# Vacuolar ATP synthase subunit d (TCDM_03646) in Trypanosoma cruzi [V5BSS9]

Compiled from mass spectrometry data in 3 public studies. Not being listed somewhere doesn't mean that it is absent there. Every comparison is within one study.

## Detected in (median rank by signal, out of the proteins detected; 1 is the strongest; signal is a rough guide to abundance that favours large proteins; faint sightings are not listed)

- cultured cells | rank 1700 of 2800 (2 studies, 1200 to 2100)

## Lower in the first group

- Trypanosoma cruzi Sylvio X10 metacyclic trypomastigotes purified from culture vs Trypanosoma cruzi Sylvio X10 epimastigotes from axenic culture; metacyclic trypomastigotes vs epimastigotes: 2.2× (n=4)
- Trypanosoma cruzi Sylvio X10 amastigotes purified from infected H9-C2 cardiomyocyte cultures vs Trypanosoma cruzi Sylvio X10 epimastigotes from axenic culture; amastigotes vs epimastigotes: 1.8× (n=4)
- Trypanosoma cruzi Sylvio X10 cell culture-derived trypomastigotes from infected H9-C2 cardiomyocyte cultures vs Trypanosoma cruzi Sylvio X10 epimastigotes from axenic culture; cell-derived trypomastigotes vs epimastigotes: 2× (n=4)